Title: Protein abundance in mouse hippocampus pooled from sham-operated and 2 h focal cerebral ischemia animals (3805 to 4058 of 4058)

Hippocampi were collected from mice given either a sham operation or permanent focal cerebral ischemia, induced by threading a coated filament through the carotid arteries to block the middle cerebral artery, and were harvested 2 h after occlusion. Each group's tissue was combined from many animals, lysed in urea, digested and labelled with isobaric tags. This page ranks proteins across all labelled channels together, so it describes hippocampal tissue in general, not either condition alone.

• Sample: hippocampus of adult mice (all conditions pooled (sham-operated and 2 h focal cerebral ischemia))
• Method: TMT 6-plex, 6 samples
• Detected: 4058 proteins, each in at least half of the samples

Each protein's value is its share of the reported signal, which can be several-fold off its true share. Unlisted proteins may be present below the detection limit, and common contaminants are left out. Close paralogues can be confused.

• Cpsf1 [Q9EPU4] [9.5 ppm]
• Ip6k1 [Q6PD10] [9.5 ppm]
• Dus3l [Q91XI1] [9.5 ppm]
• Mrs2 [Q5NCE8] [9.4 ppm]
• Eml4 [Q3UMY5] [9.4 ppm]
• Igfbp4 [P47879] [9.4 ppm]
• Zyg11b [Q3UFS0] [9.3 ppm]
• Wdfy1 [E9Q4P1] [9.3 ppm]
• Pogz [Q8BZH4] [9.3 ppm]
• Exoc6 [Q8R313] [9.3 ppm]
• Kyat3 [Q71RI9] [9.3 ppm]
• Ctnnbip1 [Q9JJN6] [9.2 ppm]
• Cmtr1 [Q9DBC3] [9.2 ppm]
• Ssr4 [Q62186] [9.2 ppm]
• Znf326 [O88291] [9.1 ppm]
• Lsm2 [O35900] [9.1 ppm]
• Adnp [Q9Z103] [9.1 ppm]
• Gatm [Q9D964] [9.1 ppm]
• Eif2b4 [Q61749] [9.1 ppm]
• Adprs [Q8CG72] [9.1 ppm]
• Esyt1 [Q3U7R1] [9.1 ppm]
• Rapgefl1 [Q68EF8] [9 ppm]
• Ppp1r14c [Q8R4S0] [9 ppm]
• Retreg2 [Q6NS82] [9 ppm]
• Nelfb [Q8C4Y3] [8.9 ppm]
• Taok3 [Q8BYC6] [8.9 ppm]
• Garnl3 [Q3V0G7] [8.9 ppm]
• Nlrx1 [Q3TL44] [8.9 ppm]
• Prp4k [Q61136] [8.9 ppm]
• Atrn [Q9WU60] [8.9 ppm]
• Bola2 [Q8BGS2] [8.9 ppm]
• Ahsg [P29699] [8.8 ppm]
• Adcy3 [Q8VHH7] [8.8 ppm]
• Hmg20a [Q9DC33] [8.8 ppm]
• Ppp6r1 [Q7TSI3] [8.8 ppm]
• Sar1a [P36536] [8.8 ppm]
• Gna12 [P27600] [8.7 ppm]
• Cox15 [Q8BJ03] [8.7 ppm]
• Ubr3 [Q5U430] [8.7 ppm]
• Gfer [P56213] [8.7 ppm]
• Lmtk2 [Q3TYD6] [8.7 ppm]
• Isca1 [Q9D924] [8.6 ppm]
• Ssbp1 [Q9CYR0] [8.6 ppm]
• Ppp1r3f [Q9JIG4] [8.6 ppm]
• Uck1 [P52623] [8.6 ppm]
• Ildr2 [B5TVM2] [8.5 ppm]
• Adck1 [Q9D0L4] [8.5 ppm]
• Sirt3 [Q8R104] [8.5 ppm]
• Ppp1r11 [Q8K1L5] [8.5 ppm]
• Cp [Q61147] [8.4 ppm]
• Ears2 [Q9CXJ1] [8.3 ppm]
• Plekha6 [Q7TQG1] [8.3 ppm]
• Trpm1 [Q2TV84] [8.3 ppm]
• Ces1c [P23953] [8.3 ppm]
• Dcun1d2 [Q8BZJ7] [8.3 ppm]
• Cd99l2 [Q8BIF0] [8.2 ppm]
• Tamm41 [Q3TUH1] [8.2 ppm]
• Ubl7 [Q91W67] [8.2 ppm]
• Ptprf [A2A8L5] [8.2 ppm]
• Srp19 [Q9D7A6] [8.1 ppm]
• Hscb [Q8K3A0] [8.1 ppm]
• Scoc [Q78YZ6] [8 ppm]
• Spcs2 [Q9CYN2] [8 ppm]
• Tmcc3 [Q8R310] [8 ppm]
• Ppp2r5b [Q6PD28] [7.9 ppm]
• Map4k2 [Q61161] [7.9 ppm]
• Snrnp40 [Q6PE01] [7.9 ppm]
• Efnb3 [O35393] [7.8 ppm]
• Lmtk3 [Q5XJV6] [7.8 ppm]
• Fam91a1 [Q3UVG3] [7.7 ppm]
• Alg5 [Q9DB25] [7.7 ppm]
• Odr4 [Q4PJX1] [7.7 ppm]
• Ufsp2 [Q99K23] [7.7 ppm]
• Cpne5/Cpne9 [Q8JZW4] [7.7 ppm]
• Nup62 [Q63850] [7.6 ppm]
• Dhx36 [Q8VHK9] [7.5 ppm]
• Samd4b/Samd4a [Q80XS6] [7.5 ppm]
• Rnf170 [Q8CBG9] [7.5 ppm]
• Cnot9 [Q9JKY0] [7.4 ppm]
• Sdk2 [Q6V4S5] [7.4 ppm]
• Nagk [Q9QZ08] [7.3 ppm]
• Cog4 [Q8R1U1] [7.3 ppm]
• Serpinh1 [P19324] [7.2 ppm]
• Clstn3 [Q99JH7] [7.2 ppm]
• Use1 [Q9CQ56] [7.2 ppm]
• Spock2 [Q9ER58] [7.2 ppm]
• Bax [Q07813] [7.2 ppm]
• Bpnt2 [Q80V26] [7.1 ppm]
• Dennd11 [Q3UHG7] [7.1 ppm]
• Dmac2l [Q9CRA7] [7.1 ppm]
• Tspan18 [Q80WR1] [7 ppm]
• Gale [Q8R059] [7 ppm]
• Xrn2 [Q9DBR1] [7 ppm]
• Exosc9 [Q9JHI7] [7 ppm]
• Adra2a [Q01338] [7 ppm]
• Rbm42 [Q91V81] [6.9 ppm]
• Eif4enif1 [Q9EST3] [6.9 ppm]
• Epha6 [Q62413] [6.9 ppm]
• Endog [O08600] [6.9 ppm]
• Btbd17 [Q9DB72] [6.8 ppm]
• Elac2 [Q80Y81] [6.7 ppm]
• Yars2 [Q8BYL4] [6.7 ppm]
• Mtnd1 [P03888] [6.7 ppm]
• Tmem106b [Q80X71] [6.7 ppm]
• Tpmt [O55060] [6.6 ppm]
• Anp32e [P97822] [6.5 ppm]
• Golm2 [Q6P2L7] [6.5 ppm]
• Map3k5 [O35099] [6.5 ppm]
• Dnajc16 [Q80TN4] [6.5 ppm]
• Rnf220 [Q6PDX6] [6.5 ppm]
• Ppm1l [Q8BHN0] [6.4 ppm]
• Nudt16 [Q6P3D0] [6.4 ppm]
• Adpgk [Q8VDL4] [6.3 ppm]
• Wdr91 [Q7TMQ7] [6.3 ppm]
• Pgap1 [Q3UUQ7] [6.3 ppm]
• Il1rapl1 [P59823] [6.3 ppm]
• Npdc1 [Q64322] [6.2 ppm]
• Dmwd [Q08274] [6.1 ppm]
• Arhgdib [Q61599] [6.1 ppm]
• Mavs [Q8VCF0] [6.1 ppm]
• Mcat [Q8R3F5] [6.1 ppm]
• Cyp51a1 [Q8K0C4] [6.1 ppm]
• Lrp1b [Q9JI18] [6.1 ppm]
• Lrrtm2 [Q8BGA3] [6 ppm]
• Chat [Q03059] [6 ppm]
• Csmd1 [Q923L3] [6 ppm]
• Abhd17b [Q7M759] [5.9 ppm]
• Rcn1 [Q05186] [5.9 ppm]
• Znf330 [Q922H9] [5.9 ppm]
• Slc30a9 [Q5IRJ6] [5.9 ppm]
• Nup54 [Q8BTS4] [5.9 ppm]
• Mib1 [Q80SY4] [5.8 ppm]
• Gfus [P23591] [5.8 ppm]
• Q9CWU4 (UPF0690 protein C1orf52 homolog) [5.8 ppm]
• Cnst [Q8CBC4] [5.8 ppm]
• Cbarp [Q66L44] [5.7 ppm]
• Gamt [O35969] [5.7 ppm]
• Ubxn7 [Q6P5G6] [5.7 ppm]
• Erlin1 [Q91X78] [5.6 ppm]
• Prph [P15331] [5.6 ppm]
• Kcnip3 [Q9QXT8] [5.6 ppm]
• Tesc [Q9JKL5] [5.6 ppm]
• Dhodh [O35435] [5.5 ppm]
• Washc5 [Q8C2E7] [5.5 ppm]
• Aars2 [Q14CH7] [5.5 ppm]
• Slc17a6 [Q8BLE7] [5.5 ppm]
• Rnf34 [Q99KR6] [5.4 ppm]
• Ints3 [Q7TPD0] [5.4 ppm]
• Pigk [Q9CXY9] [5.3 ppm]
• Jph4 [Q80WT0] [5.3 ppm]
• Ccdc127 [Q3TC33] [5.3 ppm]
• Prkcd [P28867] [5.3 ppm]
• Nup133 [Q8R0G9] [5.3 ppm]
• Zc3h11a [Q6NZF1] [5.2 ppm]
• Rpap3 [Q9D706] [5.2 ppm]
• Robo1 [O89026] [5.1 ppm]
• Fam20b [Q8VCS3] [5.1 ppm]
• Marchf5 [Q3KNM2] [5.1 ppm]
• Rbsn [Q80Y56] [5.1 ppm]
• Gigyf2 [Q6Y7W8] [5 ppm]
• Polr2e [Q80UW8] [5 ppm]
• Rabif [Q91X96] [5 ppm]
• Vps41 [Q5KU39] [5 ppm]
• Golga2 [Q921M4] [4.9 ppm]
• Gnal [Q8CGK7] [4.9 ppm]
• Phyhd1 [Q9DB26] [4.9 ppm]
• Itgb2 [P11835] [4.8 ppm]
• Carmil1 [Q6EDY6] [4.8 ppm]
• Champ1 [Q8K327] [4.8 ppm]
• Lysmd1 [Q9D0E3] [4.8 ppm]
• Ppcdc [Q8BZB2] [4.8 ppm]
• Tdrd7 [Q8K1H1] [4.8 ppm]
• Washc4 [Q3UMB9] [4.8 ppm]
• Mlst8 [Q9DCJ1] [4.7 ppm]
• Slc26a6 [Q8CIW6] [4.7 ppm]
• Stk4/Stk3 [Q9JI11] [4.7 ppm]
• Ubtf [P25976] [4.7 ppm]
• Timm17b [Q9Z0V7] [4.6 ppm]
• Nt5c3b [Q3UFY7] [4.6 ppm]
• Erlec1 [Q8VEH8] [4.6 ppm]
• Ap3b1 [Q9Z1T1] [4.6 ppm]
• Stau1 [Q9Z108] [4.5 ppm]
• Gnpat [P98192] [4.5 ppm]
• Man1b1 [A2AJ15] [4.3 ppm]
• Npepl1 [Q6NSR8] [4.3 ppm]
• Prkci [Q62074] [4.3 ppm]
• Tmem126a [Q9D8Y1] [4.3 ppm]
• Swap70 [Q6A028] [4.2 ppm]
• Arap2 [Q8BZ05] [4.1 ppm]
• Pnck [Q9QYK9] [4.1 ppm]
• Cpt1a [P97742] [4.1 ppm]
• Psme4 [Q5SSW2] [4.1 ppm]
• Dap3 [Q9ER88] [4.1 ppm]
• Irgm1 [Q60766] [4.1 ppm]
• Rtn4r [Q99PI8] [4 ppm]
• Pde6d [O55057] [4 ppm]
• Snrk [Q8VDU5] [3.9 ppm]
• Brinp1 [Q920P3] [3.9 ppm]
• Mvp [Q9EQK5] [3.9 ppm]
• Scrib/Lrrc1 [Q80U72] [3.9 ppm]
• Tab1 [Q8CF89] [3.9 ppm]
• Rcan1 [Q9JHG6] [3.8 ppm]
• Commd3 [Q63829] [3.7 ppm]
• Tph2 [Q8CGV2] [3.7 ppm]
• Trappc1 [Q5NCF2] [3.7 ppm]
• Npy [P57774] [3.5 ppm]
• Dffa [O54786] [3.4 ppm]
• Clcn6 [O35454] [3.4 ppm]
• Tubgcp3 [P58854] [3.4 ppm]
• Wdr18 [Q4VBE8] [3.4 ppm]
• Pex5 [O09012] [3.4 ppm]
• Snw1 [Q9CSN1] [3.4 ppm]
• Frmpd4 [A2AFR3] [3.3 ppm]
• Dhx57 [Q6P5D3] [3.2 ppm]
• Nr3c1 [P06537] [3.1 ppm]
• Shc3 [Q61120] [3.1 ppm]
• Maea [Q4VC33] [3 ppm]
• Sacs [Q9JLC8] [3 ppm]
• Bag1 [Q60739] [3 ppm]
• Tmem143 [Q8VD26] [2.9 ppm]
• Yif1b [Q9CX30] [2.9 ppm]
• Syt17 [Q920M7] [2.8 ppm]
• Arl6 [O88848] [2.8 ppm]
• Pla2g6 [P97819] [2.7 ppm]
• Akap1 [O08715] [2.6 ppm]
• Mipep [A6H611] [2.6 ppm]
• Trir [Q9D735] [2.6 ppm]
• Raf1 [Q99N57] [2.6 ppm]
• Kndc1 [Q0KK55] [2.5 ppm]
• Slc25a19 [Q9DAM5] [2.5 ppm]
• Lrrc40 [Q9CRC8] [2.4 ppm]
• Arl2 [Q9D0J4] [2.4 ppm]
• Fbxo44 [Q8BK26] [2.3 ppm]
• Adhfe1 [Q8R0N6] [2.3 ppm]
• Rmdn1 [Q9DCV4] [2.3 ppm]
• Usp46 [P62069] [2.3 ppm]
• Sos1 [Q62245] [2.1 ppm]
• Commd7 [Q8BG94] [2 ppm]
• Kcmf1 [Q80UY2] [1.9 ppm]
• Gpt2 [Q8BGT5] [1.9 ppm]
• Anapc2 [Q8BZQ7] [1.8 ppm]
• Ripor1 [Q68FE6] [1.8 ppm]
• Cyth1 [Q9QX11] [1.7 ppm]
• Alg1 [Q921Q3] [1.7 ppm]
• Uap1l1 [Q3TW96] [1.6 ppm]
• Lamb1 [P02469] [1.6 ppm]
• Tbrg4 [Q91YM4] [1.6 ppm]
• Rhot2 [Q8JZN7] [1.6 ppm]
• Pltp [P55065] [1.3 ppm]
• Smarcb1 [Q9Z0H3] [1.3 ppm]
• Sephs1 [Q8BH69] [1.1 ppm]
• Atg101 [Q9D8Z6] [1.1 ppm]
• Hapln4 [Q80WM4] [0.73 ppm, seen in 5 of 6]
• Ttc19 [Q8CC21] [0.71 ppm]